Title: Fbxl8 F-box/LRR-repeat protein 8 in Mus musculus

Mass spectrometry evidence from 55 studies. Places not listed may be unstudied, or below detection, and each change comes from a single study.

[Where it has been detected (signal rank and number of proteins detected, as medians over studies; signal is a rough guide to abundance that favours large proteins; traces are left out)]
- distal colon: rank 2600 of 6000 (1 study)
- colon (Mus musculus with Citrobacter rodentium): rank 2600 of 4700 (1 study)
- cytotoxic T cells: rank 3100 of 6800 (3 studies, 3100 to 4500)
- T-cell blasts: rank 2500 of 4100 (1 study)
- proximal colon: rank 3000 of 5900 (1 study)
- CD8+ T cells: rank 3400 of 6600 (5 studies, 2200 to 4500)
- naive CD4+ T cells: rank 2800 of 4500 (1 study)
- ileum: rank 3200 of 6100 (1 study)
- mast cells: rank 3400 of 6600 (1 study)
- T cells: rank 3200 of 5700 (2 studies, 2200 to 4300)
- bone marrow inflammatory monocytes: rank 3600 of 6700 (1 study)
- CD4+ T cells: rank 3700 of 7100 (6 studies, 3000 to 4300)
- Hepa 1-6 cells: rank 3900 of 7800 (1 study)
- γδT17 cells: rank 3600 of 6100 (1 study)
- C2C12 cells: rank 3900 of 7200 (1 study)
- primary myoblasts: rank 3600 of 6000 (1 study)
- immortalized bone marrow-derived macrophages: rank 3500 of 5100 (1 study)
- MIN6 cells: rank 4500 of 8300 (1 study)
- Th2 cells: rank 4200 of 7100 (1 study)
- colon: rank 5100 of 9400 (2 studies, 4000 to 6200)
- liver: rank 4900 of 8700 (4 studies, 4900 to 6600)
- B16-F10 cells: rank 4500 of 7400 (1 study)
- B cells: rank 4400 of 6800 (2 studies, 3800 to 5000)
- E0771 cells: rank 4100 of 6000 (1 study)
- intestine: rank 4800 of 8000 (1 study)
- thymus: rank 4800 of 7900 (2 studies, 4500 to 5000)
- spleen: rank 5100 of 8200 (2 studies, 4600 to 5600)
- embryonic fibroblasts: rank 5500 of 8800 (3 studies, 4900 to 5800)
- lung: rank 5500 of 8500 (2 studies, 5300 to 5700)
- podocytes: rank 5200 of 7400 (1 study)
- gonadal white adipocytes: rank 5200 of 7600 (1 study)
- glomeruli: rank 6300 of 9700 (1 study)
- kidney: rank 6600 of 11000 (1 study)

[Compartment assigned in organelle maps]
- cytoplasm: liver

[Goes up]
- MYCi361 vs untreated, both activated — primary B cells from mouse lymph nodes — 2.3-fold (n=3)
- medium from Atg7 knockout adipocytes vs medium from wild type adipocytes, both on high-fat diet — medium conditioned for 24 h by gonadal white adipose tissue adipocytes from high-fat-diet-fed mice — 1.8-fold (n=4)
- 4 weeks vs 1 week of age — spleen of C57BL/6J mice — 2.7-fold (n=10)

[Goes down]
- LPS + IL-4 stimulation vs naive — primary B cells from mouse lymph nodes, activated in culture — 7.4-fold (n=3)
- activated vs naive — primary B cells from mouse lymph nodes — 8.1-fold (n=3)
- anti-CD40 (40 h) vs naive — B cells purified from lymph nodes of adult C57BL/6 mice — 2.5-fold (n=3)
- anti-CD40 + IL-4 (40 h) vs naive — B cells purified from lymph nodes of adult C57BL/6 mice — 4.4-fold (n=3)
- anti-IgM (40 h) vs naive — B cells purified from lymph nodes of adult C57BL/6 mice — 5.6-fold (n=3)
- anti-IgM + anti-CD40 (40 h) vs naive — B cells purified from lymph nodes of adult C57BL/6 mice — 8.1-fold (n=3); this study has 2 more such comparisons
- LPS (10 ng/ml, 24 h) vs untreated — bone marrow-derived macrophages differentiated in vitro with M-CSF from C57BL/6J mice — 1.8-fold (n=4)
- CD3/CD28 activation for 24 h vs non-stimulated, empty vector — primary CD4+ T cells from mice transduced with an empty vector — 1.9-fold (n=4)
- CD3/CD28 activation for 48 h vs non-stimulated, empty vector — primary CD4+ T cells from mice transduced with an empty vector — 2.3-fold (n=4)
- CD3/CD28 stimulation for 48 h vs not stimulated, Foxk1 knockout — CD8+ T cells from wild-type mice — 3.4-fold (n=4)
- wild-type C. rodentium-attached cells (6 dpi) vs uninfected — EpCAM+ colonic epithelial cells sorted from distal colon of C57BL/6 mice — 2.9-fold (n=3)
- CRM12 C. rodentium-attached cells (6 dpi) vs uninfected — EpCAM+ colonic epithelial cells sorted from distal colon of C57BL/6 mice — 2.4-fold (n=3)
- 6-AN/Cys@ZIF-8 (24 h) vs untreated — mouse Hepa1-6 hepatoma cells — 3.3-fold (n=4)
- Pam3CSK4 priming then transfected lipid IVa vs untreated — immortalized bone-marrow-derived macrophages from mice — quantified only in Untreated (n=3)
- wild-type Citrobacter rodentium infection vs uninfected — intestinal epithelial cells isolated from the colon of mice — 1.5-fold (n=2)

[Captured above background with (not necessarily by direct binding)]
- 10 µM sterculic acid vs vehicle, no LPS — streptavidin pull-downs of biotin-tetrazine clicked proteins from mouse DC2.4 dendritic cells — 21-fold (n=3)
- 10 µM sterculic acid vs vehicle, both after 100 ng/mL LPS for 24 h — streptavidin pull-downs of biotin-tetrazine clicked proteins from mouse DC2.4 dendritic cells — 14-fold (n=3)